# Candida albicans RPA190 – DNA-directed RNA polymerase subunit

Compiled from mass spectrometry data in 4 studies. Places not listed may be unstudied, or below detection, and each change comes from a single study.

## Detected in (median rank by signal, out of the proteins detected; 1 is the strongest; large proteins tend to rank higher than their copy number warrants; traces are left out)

cultured cells — rank 700 of 3600 (3 studies, 570 to 730)
bone marrow-derived macrophages (Mus musculus with Candida albicans) — rank 2000 of 9300 (1 study)

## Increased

Spider medium vs YNB minimal medium, in Candida albicans SC5314 cells: 1.8-fold (n=4)